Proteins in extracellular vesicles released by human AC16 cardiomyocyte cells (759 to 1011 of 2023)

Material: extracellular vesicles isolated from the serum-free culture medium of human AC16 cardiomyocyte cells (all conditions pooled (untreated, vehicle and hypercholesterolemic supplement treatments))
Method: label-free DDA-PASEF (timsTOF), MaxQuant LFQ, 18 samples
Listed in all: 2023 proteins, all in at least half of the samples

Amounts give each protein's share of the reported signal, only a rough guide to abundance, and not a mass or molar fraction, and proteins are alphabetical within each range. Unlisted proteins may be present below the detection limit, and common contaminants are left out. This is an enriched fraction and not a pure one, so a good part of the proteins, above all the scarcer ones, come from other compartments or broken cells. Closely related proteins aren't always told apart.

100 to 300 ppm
{"gene": "ACADVL", "description": "Very long-chain specific acyl-CoA dehydrogenase, mitochondrial", "known location": "mitochondrion"}
{"gene": "ACAT2", "description": "Acetyl-CoA acetyltransferase, cytosolic", "known location": "cytoplasm and cytosol"}
{"gene": "ACO1", "description": "Cytoplasmic aconitate hydratase", "known location": "cytoplasm and cytosol"}
{"gene": "ACSL4", "description": "Long-chain-fatty-acid--CoA ligase 4", "known location": "mitochondrion and peroxisome"}
{"gene": "ADAMTSL1", "description": "ADAMTS-like protein 1", "known location": "secreted and extracellular space"}
{"gene": "ADD1", "description": "Alpha-adducin", "known location": "cytoplasm and cytoskeleton"}
{"gene": "AKR1B1", "description": "Aldo-keto reductase family 1 member B1", "known location": "cytoplasm"}
{"gene": "ALCAM", "description": "CD166 antigen", "known location": "cell membrane and cell projection"}
{"gene": "ALDH7A1", "description": "Alpha-aminoadipic semialdehyde dehydrogenase", "known location": "cytoplasm and cytosol"}
{"gene": "ANPEP", "description": "Aminopeptidase N", "known location": "cell membrane"}
{"gene": "AP1M1", "description": "AP-1 complex subunit mu-1", "known location": "Golgi and cytoplasmic vesicle"}
{"gene": "AP1S1", "description": "AP-1 complex subunit sigma-1A", "known location": "Golgi and cytoplasmic vesicle membrane"}
{"gene": "AP2M1", "description": "AP-2 complex subunit mu", "known location": "cell membrane and membrane"}
{"gene": "APEH", "description": "Acylamino-acid-releasing enzyme", "known location": "cytoplasm"}
{"gene": "ARF4", "description": "ADP-ribosylation factor 4", "known location": "Golgi and membrane"}
{"gene": "ARF6", "description": "ADP-ribosylation factor 6", "known location": "cytoplasm and cytosol"}
{"gene": "ARFGEF2", "description": "Brefeldin A-inhibited guanine nucleotide-exchange protein 2", "known location": "cytoplasm and membrane"}
{"gene": "ASNS", "description": "Asparagine synthetase [glutamine-hydrolyzing]", "known location": ""}
{"gene": "ATP2A2", "description": "Sarcoplasmic/endoplasmic reticulum calcium ATPase 2", "known location": "endoplasmic reticulum and sarcoplasmic reticulum membrane"}
{"gene": "ATP6V1B2", "description": "V-type proton ATPase subunit B, brain isoform", "known location": "apical cell membrane and melanosome"}
{"gene": "ATP6V1G1", "description": "V-type proton ATPase subunit G 1", "known location": "apical cell membrane"}
{"gene": "BAG2", "description": "BAG family molecular chaperone regulator 2", "known location": ""}
{"gene": "BAG6", "description": "Large proline-rich protein BAG6", "known location": "cytoplasm and cytosol"}
{"gene": "BCAS2", "description": "Pre-mRNA-splicing factor SPF27", "known location": "nucleus and nucleolus"}
{"gene": "BLMH", "description": "Bleomycin hydrolase", "known location": "cytoplasm and cytoplasmic granule"}
{"gene": "BROX", "description": "BRO1 domain-containing protein BROX", "known location": "nucleus"}
{"gene": "C1QBP", "description": "Complement component 1 Q subcomponent-binding protein, mitochondrial", "known location": "mitochondrion and nucleus"}
{"gene": "CALD1", "description": "Caldesmon", "known location": "cytoplasm and cytoskeleton"}
{"gene": "CALU", "description": "Calumenin", "known location": "endoplasmic reticulum and Golgi"}
{"gene": "CAMK2D", "description": "Calcium/calmodulin-dependent protein kinase type II subunit delta", "known location": "cell membrane and sarcolemma"}
{"gene": "CANX", "description": "Calnexin", "known location": "endoplasmic reticulum and mitochondrion"}
{"gene": "CAPN2", "description": "Calpain-2 catalytic subunit", "known location": "cytoplasm and cell membrane"}
{"gene": "CAPNS1", "description": "Calpain small subunit 1", "known location": "cytoplasm and cell membrane"}
{"gene": "CCBE1", "description": "Collagen and calcium-binding EGF domain-containing protein 1", "known location": "secreted"}
{"gene": "CDK2", "description": "Cyclin-dependent kinase 2", "known location": "cytoplasm and cytoskeleton"}
{"gene": "CDK4", "description": "Cyclin-dependent kinase 4", "known location": "cytoplasm and nucleus"}
{"gene": "CHMP2A", "description": "Charged multivesicular body protein 2a", "known location": "late endosome membrane and nucleus"}
{"gene": "CLTB", "description": "Clathrin light chain B", "known location": "cytoplasmic vesicle membrane and membrane"}
{"gene": "CNN3", "description": "Calponin-3", "known location": ""}
{"gene": "COPS2", "description": "COP9 signalosome complex subunit 2", "known location": "cytoplasm and nucleus"}
{"gene": "COPS3", "description": "COP9 signalosome complex subunit 3", "known location": "cytoplasm and nucleus"}
{"gene": "COPS5", "description": "COP9 signalosome complex subunit 5", "known location": "cytoplasm and cytosol"}
{"gene": "CORO1B", "description": "Coronin-1B", "known location": "cytoplasm and cytoskeleton"}
{"gene": "CRTAP", "description": "Cartilage-associated protein", "known location": "secreted and extracellular space"}
{"gene": "CSDE1", "description": "Cold shock domain-containing protein E1", "known location": "cytoplasm and stress granule"}
{"gene": "CSRP1", "description": "Cysteine and glycine-rich protein 1", "known location": "nucleus"}
{"gene": "CTNND1", "description": "Catenin delta-1", "known location": "cell junction and adherens junction"}
{"gene": "CTSB", "description": "Cathepsin B", "known location": "lysosome and melanosome"}
{"gene": "CUL4B", "description": "Cullin-4B", "known location": "cytoplasm and nucleus"}
{"gene": "CUL5", "description": "Cullin-5", "known location": "nucleus"}
{"gene": "CYB5R3", "description": "NADH-cytochrome b5 reductase 3", "known location": "endoplasmic reticulum and mitochondrion"}
{"gene": "DAZAP1", "description": "DAZ-associated protein 1", "known location": "cytoplasm and nucleus"}
{"gene": "DDB1", "description": "DNA damage-binding protein 1", "known location": "cytoplasm and nucleus"}
{"gene": "DDX6", "description": "Probable ATP-dependent RNA helicase DDX6", "known location": "cytoplasm and p-body"}
{"gene": "DHFR", "description": "Dihydrofolate reductase", "known location": "mitochondrion and cytoplasm"}
{"gene": "DKK3", "description": "Dickkopf-related protein 3", "known location": "secreted"}
{"gene": "DNAJB11", "description": "DnaJ homolog subfamily B member 11", "known location": "endoplasmic reticulum"}
{"gene": "DNAJB4", "description": "DnaJ homolog subfamily B member 4", "known location": "cytoplasm and cell membrane"}
{"gene": "DNASE1L1", "description": "Deoxyribonuclease-1-like 1", "known location": "endoplasmic reticulum"}
{"gene": "DNM1", "description": "Dynamin-1", "known location": "cell membrane and membrane"}
{"gene": "DYNC1LI1", "description": "Cytoplasmic dynein 1 light intermediate chain 1", "known location": "cytoplasm and chromosome"}
{"gene": "DYNLRB1/DYNLRB2", "description": "Dynein light chain roadblock-type 1", "known location": "cytoplasm and cytoskeleton"}
{"gene": "DYNLT1", "description": "Dynein light chain Tctex-type 1", "known location": "Golgi and cytoplasm"}
{"gene": "ECE1", "description": "Endothelin-converting enzyme 1", "known location": "cell membrane"}
{"gene": "EEF1E1", "description": "Eukaryotic translation elongation factor 1 epsilon-1", "known location": "cytoplasm and cytosol"}
{"gene": "EFEMP2", "description": "EGF-containing fibulin-like extracellular matrix protein 2", "known location": "secreted and extracellular space"}
{"gene": "EFTUD2", "description": "116 kDa U5 small nuclear ribonucleoprotein component", "known location": "nucleus"}
{"gene": "ELOB", "description": "Elongin-B", "known location": "nucleus"}
{"gene": "ELOC", "description": "Elongin-C", "known location": "nucleus"}
{"gene": "ENAH", "description": "Protein enabled homolog", "known location": "cytoplasm and cytoskeleton"}
{"gene": "ENG", "description": "Endoglin", "known location": "cell membrane"}
{"gene": "EPHA2", "description": "Ephrin type-A receptor 2", "known location": "cell membrane and cell projection"}
{"gene": "ERP29", "description": "Endoplasmic reticulum resident protein 29", "known location": "endoplasmic reticulum and melanosome"}
{"gene": "ESD", "description": "S-formylglutathione hydrolase", "known location": "cytoplasm and cytoplasmic vesicle"}
{"gene": "EVA1B", "description": "Protein eva-1 homolog B", "known location": "membrane"}
{"gene": "EXOSC3", "description": "Exosome complex component RRP40", "known location": "cytoplasm and nucleus"}
{"gene": "F3", "description": "Tissue factor", "known location": "membrane and secreted"}
{"gene": "FAHD2A/FAHD2B", "description": "Oxaloacetate tautomerase FAHD2A, mitochondrial", "known location": "mitochondrion"}
{"gene": "FAM98A", "description": "Protein FAM98A", "known location": ""}
{"gene": "FAM98B", "description": "Protein FAM98B", "known location": "nucleus and cytoplasm"}
{"gene": "FARSB", "description": "Phenylalanine--tRNA ligase beta subunit", "known location": "cytoplasm"}
{"gene": "FDPS", "description": "Farnesyl pyrophosphate synthase", "known location": "cytoplasm"}
{"gene": "FEN1", "description": "Flap endonuclease 1", "known location": "nucleus and nucleolus"}
{"gene": "FH", "description": "Fumarate hydratase, mitochondrial", "known location": "mitochondrion and cytoplasm"}
{"gene": "FHL1", "description": "Four and a half LIM domains protein 1", "known location": "cytoplasm and nucleus"}
{"gene": "FLOT2", "description": "Flotillin-2", "known location": "cell membrane and membrane"}
{"gene": "FTH1", "description": "Ferritin heavy chain", "known location": "cytoplasm and lysosome"}
{"gene": "FTL", "description": "Ferritin light chain", "known location": "cytoplasmic vesicle and autophagosome"}
{"gene": "FXR1", "description": "RNA-binding protein FXR1", "known location": "cytoplasm and cytoplasmic ribonucleoprotein granule"}
{"gene": "G3BP2", "description": "Ras GTPase-activating protein-binding protein 2", "known location": "cytoplasm and stress granule"}
{"gene": "GALK1", "description": "Galactokinase", "known location": ""}
{"gene": "GALNT2", "description": "Polypeptide N-acetylgalactosaminyltransferase 2", "known location": "Golgi and secreted"}
{"gene": "GANAB", "description": "Neutral alpha-glucosidase AB", "known location": "endoplasmic reticulum and Golgi"}
{"gene": "GART", "description": "Trifunctional purine biosynthetic protein adenosine-3", "known location": ""}
{"gene": "GFUS", "description": "GDP-L-fucose synthase", "known location": ""}
{"gene": "GID8", "description": "Glucose-induced degradation protein 8 homolog", "known location": "cytoplasm and nucleus"}
{"gene": "GNA11", "description": "Guanine nucleotide-binding protein subunit alpha-11", "known location": "cell membrane and cytoplasm"}
{"gene": "GNAI3", "description": "Guanine nucleotide-binding protein G(i) subunit alpha-3", "known location": "cytoplasm and cell membrane"}
{"gene": "GNB4", "description": "Guanine nucleotide-binding protein subunit beta-4", "known location": ""}
{"gene": "GPC1", "description": "Glypican-1", "known location": "cell membrane and endosome"}
{"gene": "GRN", "description": "Progranulin", "known location": "secreted and lysosome"}
{"gene": "GSPT1/GSPT2", "description": "Eukaryotic peptide chain release factor GTP-binding subunit ERF3A", "known location": ""}
{"gene": "GSTO1", "description": "Glutathione S-transferase omega-1", "known location": "cytoplasm and cytosol"}
{"gene": "H1-1", "description": "Histone H1.1", "known location": "nucleus and chromosome"}
{"gene": "HMGB2", "description": "High mobility group protein B2", "known location": "nucleus and chromosome"}
{"gene": "HMGCS1", "description": "Hydroxymethylglutaryl-CoA synthase, cytoplasmic", "known location": "cytoplasm"}
{"gene": "HNRNPA0", "description": "Heterogeneous nuclear ribonucleoprotein A0", "known location": "nucleus"}
{"gene": "HNRNPDL", "description": "Heterogeneous nuclear ribonucleoprotein D-like", "known location": "nucleus and cytoplasm"}
{"gene": "HNRNPUL1", "description": "Heterogeneous nuclear ribonucleoprotein U-like protein 1", "known location": "nucleus"}
{"gene": "HPRT1", "description": "Hypoxanthine-guanine phosphoribosyltransferase", "known location": "cytoplasm"}
{"gene": "HSPA2", "description": "Heat shock-related 70 kDa protein 2", "known location": "cytoplasm and cytoskeleton"}
{"gene": "HSPE1", "description": "10 kDa heat shock protein, mitochondrial", "known location": "mitochondrion"}
{"gene": "HYOU1", "description": "Hypoxia up-regulated protein 1", "known location": "endoplasmic reticulum"}
{"gene": "ICAM1", "description": "Intercellular adhesion molecule 1", "known location": "membrane"}
{"gene": "IDH1", "description": "Isocitrate dehydrogenase [NADP] cytoplasmic", "known location": "cytoplasm and cytosol"}
{"gene": "IGF2BP2", "description": "Insulin-like growth factor 2 mRNA-binding protein 2", "known location": "nucleus and cytoplasm"}
{"gene": "ILK", "description": "Scaffold protein ILK", "known location": "cell junction and focal adhesion"}
{"gene": "IPO5", "description": "Importin-5", "known location": "cytoplasm and nucleus"}
{"gene": "IST1", "description": "IST1 homolog", "known location": "cytoplasmic vesicle and cytoplasm"}
{"gene": "ITGA4", "description": "Integrin alpha-4", "known location": "membrane"}
{"gene": "KIFBP", "description": "KIF-binding protein", "known location": "cytoplasm and cytoskeleton"}
{"gene": "KLC1", "description": "Kinesin light chain 1", "known location": "cell projection and growth cone"}
{"gene": "LARP1", "description": "La-related protein 1", "known location": "cytoplasm and cytoplasmic granule"}
{"gene": "LIN7C/LIN7A", "description": "Protein lin-7 homolog C", "known location": "cell membrane and basolateral cell membrane"}
{"gene": "LMNB1", "description": "Lamin-B1", "known location": "nucleus"}
{"gene": "LRRC47", "description": "Leucine-rich repeat-containing protein 47", "known location": ""}
{"gene": "LRRN3", "description": "Leucine-rich repeat neuronal protein 3", "known location": "membrane"}
{"gene": "LSM4", "description": "U6 snRNA-associated Sm-like protein LSm4", "known location": "nucleus"}
{"gene": "LUM", "description": "Lumican", "known location": "secreted and extracellular space"}
{"gene": "LYAR", "description": "Cell growth-regulating nucleolar protein", "known location": "nucleus and nucleolus"}
{"gene": "MAMDC2", "description": "MAM domain-containing protein 2", "known location": "secreted and extracellular space"}
{"gene": "MAP2K2", "description": "Dual specificity mitogen-activated protein kinase kinase 2", "known location": "cytoplasm and membrane"}
{"gene": "MAPRE1", "description": "Microtubule-associated protein RP/EB family member 1", "known location": "cytoplasm and cytoskeleton"}
{"gene": "MARCKSL1", "description": "MARCKS-related protein", "known location": "cytoplasm and cytoskeleton"}
{"gene": "MATR3", "description": "Matrin-3", "known location": "nucleus"}
{"gene": "MDK", "description": "Midkine", "known location": "secreted"}
{"gene": "MTAP", "description": "S-methyl-5'-thioadenosine phosphorylase", "known location": "cytoplasm and nucleus"}
{"gene": "MYOF", "description": "Myoferlin", "known location": "cell membrane and nucleus"}
{"gene": "NAA10", "description": "N-alpha-acetyltransferase 10", "known location": "cytoplasm and nucleus"}
{"gene": "NAA15", "description": "N-alpha-acetyltransferase 15, NatA auxiliary subunit", "known location": "cytoplasm and nucleus"}
{"gene": "NAGK", "description": "N-acetyl-D-glucosamine kinase", "known location": ""}
{"gene": "NAMPT", "description": "Nicotinamide phosphoribosyltransferase", "known location": "nucleus and cytoplasm"}
{"gene": "NCAPD2", "description": "Condensin complex subunit 1", "known location": "nucleus and cytoplasm"}
{"gene": "NCBP1", "description": "Nuclear cap-binding protein subunit 1", "known location": "nucleus and cytoplasm"}
{"gene": "NDRG1", "description": "Protein NDRG1", "known location": "cytoplasm and cytosol"}
{"gene": "NIT2", "description": "Omega-amidase NIT2", "known location": "cytoplasm"}
{"gene": "NPEPPS", "description": "Puromycin-sensitive aminopeptidase", "known location": "cytoplasm and cytosol"}
{"gene": "NRAS", "description": "GTPase NRas", "known location": "cell membrane and Golgi"}
{"gene": "NSF", "description": "Vesicle-fusing ATPase", "known location": "cytoplasm"}
{"gene": "NSFL1C", "description": "NSFL1 cofactor p47", "known location": "nucleus and Golgi"}
{"gene": "NT5E", "description": "5'-nucleotidase", "known location": "cell membrane"}
{"gene": "NUCB1", "description": "Nucleobindin-1", "known location": "Golgi and cytoplasm"}
{"gene": "NUTF2", "description": "Nuclear transport factor 2", "known location": "cytoplasm and cytosol"}
{"gene": "OLA1", "description": "Obg-like ATPase 1", "known location": "cytoplasm and nucleus"}
{"gene": "OLFML2B", "description": "Olfactomedin-like protein 2B", "known location": "secreted"}
{"gene": "OTUB1", "description": "Ubiquitin thioesterase OTUB1", "known location": "cytoplasm"}
{"gene": "P3H1", "description": "Prolyl 3-hydroxylase 1", "known location": "endoplasmic reticulum and secreted"}
{"gene": "P4HA2", "description": "Prolyl 4-hydroxylase subunit alpha-2", "known location": "endoplasmic reticulum"}
{"gene": "PABPN1/BCL2L2", "description": "Polyadenylate-binding protein 2", "known location": "nucleus and cytoplasm"}
{"gene": "PARP4", "description": "Protein mono-ADP-ribosyltransferase PARP4", "known location": "cytoplasm and nucleus"}
{"gene": "PDHB", "description": "Pyruvate dehydrogenase E1 component subunit beta, mitochondrial", "known location": "mitochondrion"}
{"gene": "PDXK", "description": "Pyridoxal kinase", "known location": "cytoplasm and cytosol"}
{"gene": "PEBP1", "description": "Phosphatidylethanolamine-binding protein 1", "known location": "cytoplasm"}
{"gene": "PFAS", "description": "Phosphoribosylformylglycinamidine synthase", "known location": "cytoplasm"}
{"gene": "PFDN2", "description": "Prefoldin subunit 2", "known location": "nucleus and cytoplasm"}
{"gene": "PGM1", "description": "Phosphoglucomutase-1", "known location": "cytoplasm"}
{"gene": "PLAT", "description": "Tissue-type plasminogen activator", "known location": "secreted and extracellular space"}
{"gene": "PLOD2", "description": "Procollagen-lysine,2-oxoglutarate 5-dioxygenase 2", "known location": "rough endoplasmic reticulum membrane"}
{"gene": "PLS3", "description": "Plastin-3", "known location": "cytoplasm"}
{"gene": "POTEE", "description": "POTE ankyrin domain family member E", "known location": ""}
{"gene": "PPP1R8", "description": "Nuclear inhibitor of protein phosphatase 1", "known location": "nucleus and cytoplasm"}
{"gene": "PPP4C", "description": "Serine/threonine-protein phosphatase 4 catalytic subunit", "known location": "cytoplasm and nucleus"}
{"gene": "PPP6C", "description": "Serine/threonine-protein phosphatase 6 catalytic subunit", "known location": "mitochondrion and cytoplasm"}
{"gene": "PRDX6", "description": "Peroxiredoxin-6", "known location": "cytoplasm and lysosome"}
{"gene": "PRKAR2A", "description": "cAMP-dependent protein kinase type II-alpha regulatory subunit", "known location": "cytoplasm and cell membrane"}
{"gene": "PRKCA", "description": "Protein kinase C alpha type", "known location": "cytoplasm and cell membrane"}
{"gene": "PRKCSH", "description": "Glucosidase 2 subunit beta", "known location": "endoplasmic reticulum"}
{"gene": "PRPF4", "description": "U4/U6 small nuclear ribonucleoprotein Prp4", "known location": "nucleus"}
{"gene": "PRPS1", "description": "Ribose-phosphate pyrophosphokinase 1", "known location": ""}
{"gene": "PSMB9", "description": "Proteasome subunit beta type-9", "known location": "cytoplasm and nucleus"}
{"gene": "PSMD5", "description": "26S proteasome non-ATPase regulatory subunit 5", "known location": ""}
{"gene": "PSMD9", "description": "26S proteasome non-ATPase regulatory subunit 9", "known location": ""}
{"gene": "PUF60", "description": "Poly(U)-binding-splicing factor PUF60", "known location": "nucleus"}
{"gene": "PUM1", "description": "Pumilio homolog 1", "known location": "cytoplasm and p-body"}
{"gene": "PYGL", "description": "Glycogen phosphorylase, liver form", "known location": "cytoplasm and cytosol"}
{"gene": "RAB35", "description": "Ras-related protein Rab-35", "known location": "cell membrane and membrane"}
{"gene": "RAB6A", "description": "Ras-related protein Rab-6A", "known location": "Golgi and cytoplasmic vesicle"}
{"gene": "RALY", "description": "RNA-binding protein Raly", "known location": "nucleus"}
{"gene": "RBM8A", "description": "RNA-binding protein 8A", "known location": "nucleus and cytoplasm"}
{"gene": "RHOC", "description": "Rho-related GTP-binding protein RhoC", "known location": "cell membrane and cleavage furrow"}
{"gene": "RIC8A", "description": "Chaperone Ric-8A", "known location": "cytoplasm and cell cortex"}
{"gene": "RSL1D1", "description": "Ribosomal L1 domain-containing protein 1", "known location": "nucleus and nucleolus"}
{"gene": "SDF4", "description": "45 kDa calcium-binding protein", "known location": "Golgi and cytoplasm"}
{"gene": "SEC13", "description": "Protein SEC13 homolog", "known location": "cytoplasmic vesicle and copii-coated vesicle membrane"}
{"gene": "SEC24C", "description": "Protein transport protein Sec24C", "known location": "cytoplasmic vesicle and copii-coated vesicle membrane"}
{"gene": "SEPTIN10", "description": "Septin-10", "known location": "cytoplasm and cytoskeleton"}
{"gene": "SEPTIN9", "description": "Septin-9", "known location": "cytoplasm and cytoskeleton"}
{"gene": "SF3A2", "description": "Splicing factor 3A subunit 2", "known location": "nucleus"}
{"gene": "SKIC8", "description": "Superkiller complex protein 8", "known location": "nucleus and cytoplasm"}
{"gene": "SLC16A1", "description": "Monocarboxylate transporter 1", "known location": "cell membrane and basolateral cell membrane"}
{"gene": "SLC39A14", "description": "Metal cation symporter ZIP14", "known location": "cell membrane and apical cell membrane"}
{"gene": "SMARCE1", "description": "SWI/SNF-related matrix-associated actin-dependent regulator of chromatin subfamily E member 1", "known location": "nucleus"}
{"gene": "SMC4", "description": "Structural maintenance of chromosomes protein 4", "known location": "nucleus and cytoplasm"}
{"gene": "SMS", "description": "Spermine synthase", "known location": ""}
{"gene": "SNRPC", "description": "U1 small nuclear ribonucleoprotein C", "known location": "nucleus"}
{"gene": "SNU13", "description": "NHP2-like protein 1", "known location": "nucleus and nucleolus"}
{"gene": "SNX3", "description": "Sorting nexin-3", "known location": "early endosome and cytoplasmic vesicle"}
{"gene": "SPATS2L", "description": "SPATS2-like protein", "known location": "cytoplasm and nucleus"}
{"gene": "SPTBN5", "description": "Spectrin beta chain, non-erythrocytic 5", "known location": "cytoplasm and cytoskeleton"}
{"gene": "SRI", "description": "Sorcin", "known location": "cytoplasm and sarcoplasmic reticulum membrane"}
{"gene": "SRPK1", "description": "SRSF protein kinase 1", "known location": "cytoplasm and nucleus"}
{"gene": "SRRT", "description": "Serrate RNA effector molecule homolog", "known location": "nucleus and nucleoplasm"}
{"gene": "SRSF9", "description": "Serine/arginine-rich splicing factor 9", "known location": "nucleus"}
{"gene": "STAM", "description": "Signal transducing adapter molecule 1", "known location": "cytoplasm and early endosome membrane"}
{"gene": "STC2", "description": "Stanniocalcin-2", "known location": "secreted"}
{"gene": "SUMO2/SUMO4/SUMO3", "description": "Small ubiquitin-related modifier 2", "known location": "nucleus and pml body"}
{"gene": "TALDO1", "description": "Transaldolase", "known location": "nucleus and cytoplasm"}
{"gene": "TFRC", "description": "Transferrin receptor protein 1", "known location": "cell membrane and melanosome"}
{"gene": "TGFB2", "description": "Transforming growth factor beta-2 proprotein", "known location": "secreted and extracellular space"}
{"gene": "TJP1", "description": "Tight junction protein 1", "known location": "cell membrane and cell junction"}
{"gene": "TJP2", "description": "Tight junction protein 2", "known location": "cell junction and adherens junction"}
{"gene": "TK1", "description": "Thymidine kinase, cytosolic", "known location": "cytoplasm"}
{"gene": "TMPO", "description": "Lamina-associated polypeptide 2, isoform alpha", "known location": "nucleus and chromosome"}
{"gene": "TNPO1", "description": "Transportin-1", "known location": "cytoplasm and nucleus"}
{"gene": "TOMM34", "description": "Mitochondrial import receptor subunit TOM34", "known location": "cytoplasm and mitochondrion"}
{"gene": "TOP2A", "description": "DNA topoisomerase 2-alpha", "known location": "cytoplasm and nucleus"}
{"gene": "TPM1", "description": "Tropomyosin alpha-1 chain", "known location": "cytoplasm and cytoskeleton"}
{"gene": "TPP2", "description": "Tripeptidyl-peptidase 2", "known location": "cytoplasm and nucleus"}
{"gene": "TPT1", "description": "Translationally-controlled tumor protein", "known location": "cytoplasm"}
{"gene": "TRA2B", "description": "Transformer-2 protein homolog beta", "known location": "nucleus"}
{"gene": "TSG101", "description": "Tumor susceptibility gene 101 protein", "known location": "cytoplasm and early endosome membrane"}
{"gene": "TUFM", "description": "Elongation factor Tu, mitochondrial", "known location": "mitochondrion"}
{"gene": "TXNRD1", "description": "Thioredoxin reductase 1, cytoplasmic", "known location": "cytoplasm and nucleus"}
{"gene": "U2AF2", "description": "Splicing factor U2AF 65 kDa subunit", "known location": "nucleus"}
{"gene": "UBA2", "description": "SUMO-activating enzyme subunit 2", "known location": "cytoplasm and nucleus"}
{"gene": "UBE2M", "description": "NEDD8-conjugating enzyme Ubc12", "known location": ""}
{"gene": "UPF1", "description": "Regulator of nonsense transcripts 1", "known location": "cytoplasm and p-body"}
{"gene": "USO1", "description": "General vesicular transport factor p115", "known location": "cytoplasm and cytosol"}
{"gene": "USP14", "description": "Ubiquitin carboxyl-terminal hydrolase 14", "known location": "cytoplasm and cell membrane"}
{"gene": "USP9X", "description": "Ubiquitin carboxyl-terminal hydrolase 9X", "known location": "cytoplasm and cytosol"}
{"gene": "UXS1", "description": "UDP-glucuronic acid decarboxylase 1", "known location": "Golgi"}
{"gene": "VAPA", "description": "Vesicle-associated membrane protein-associated protein A", "known location": "endoplasmic reticulum and cell membrane"}
{"gene": "VASP", "description": "Vasodilator-stimulated phosphoprotein", "known location": "cytoplasm and cytoskeleton"}
{"gene": "VPS4A", "description": "Vacuolar protein sorting-associated protein 4A", "known location": "late endosome membrane and midbody"}
{"gene": "VPS4B", "description": "Vacuolar protein sorting-associated protein 4B", "known location": "late endosome membrane"}
{"gene": "VTA1", "description": "Vacuolar protein sorting-associated protein VTA1 homolog", "known location": "cytoplasm and endosome membrane"}
{"gene": "WARS1", "description": "Tryptophan--tRNA ligase, cytoplasmic", "known location": "cytoplasm"}
{"gene": "WDR82", "description": "WD repeat-containing protein 82", "known location": "nucleus and chromosome"}
{"gene": "XPNPEP1", "description": "Xaa-Pro aminopeptidase 1", "known location": "cytoplasm and cytosol"}
{"gene": "XRN2", "description": "5'-3' exoribonuclease 2", "known location": "nucleus and nucleolus"}
{"gene": "YARS1", "description": "Tyrosine--tRNA ligase, cytoplasmic", "known location": "cytoplasm and nucleus"}
{"gene": "ZC3HAV1", "description": "Zinc finger CCCH-type antiviral protein 1", "known location": "cytoplasm and nucleus"}
{"gene": "ZZEF1", "description": "Zinc finger ZZ-type and EF-hand domain-containing protein 1", "known location": ""}